**Secreted proteins in conditioned medium of human umbilical cord mesenchymal stem cells overexpressing TNFRSF11B (osteoprotegerin)**

Human umbilical cord mesenchymal stem cells were stably transduced with a lentivirus carrying TNFRSF11B, and the medium they conditioned over two days was compared with medium from control cells. TNFRSF11B encodes osteoprotegerin, a secreted decoy receptor that binds RANKL and so blocks osteoclast formation and bone resorption. The modified cells are being explored as a cell therapy for bone-loss disorders.

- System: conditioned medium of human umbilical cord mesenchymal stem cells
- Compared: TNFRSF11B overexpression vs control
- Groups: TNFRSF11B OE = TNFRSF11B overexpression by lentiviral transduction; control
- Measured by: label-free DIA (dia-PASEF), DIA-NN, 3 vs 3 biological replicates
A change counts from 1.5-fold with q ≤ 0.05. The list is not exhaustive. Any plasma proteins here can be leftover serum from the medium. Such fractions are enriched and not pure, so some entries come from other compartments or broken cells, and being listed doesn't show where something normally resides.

Of 512 proteins compared, none was higher and 4 lower in “TNFRSF11B OE” than in “control”.

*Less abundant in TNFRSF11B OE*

| gene | accession | description | factor | same direction in |
| --- | --- | --- | --- | --- |
| C1R | P00736 | Complement C1r subcomponent | 1.7-fold | 3/3 |
| EMILIN1 | Q9Y6C2 | EMILIN-1 | 1.7-fold | 3/3 |
| C1S | P09871 | Complement C1s subcomponent | 1.5-fold | 3/3 |
| NID1 | P14543 | Nidogen-1 | 1.5-fold | 3/3 |

The four proteins that pass the test are all lower in medium from the overexpressing cells: the classical complement proteases C1r and C1s and the extracellular matrix proteins EMILIN-1 and nidogen-1. Osteoprotegerin itself is not among the changed proteins, so these data do not directly show the overexpressed protein in the medium. Conditioned medium can also carry proteins from any serum supplement, which may be hard to tell apart from those the cells secrete.